Title: LOC100803795 (HP domain-containing protein), Glycine max [I1JNC7]

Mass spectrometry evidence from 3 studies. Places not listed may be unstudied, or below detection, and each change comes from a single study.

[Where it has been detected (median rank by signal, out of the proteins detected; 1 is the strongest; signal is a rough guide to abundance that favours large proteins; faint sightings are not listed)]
- root: #1800 of 5500 (1 study)
- radicle: #2000 of 3100 (1 study)
- leaf: #4300 of 7200 (1 study)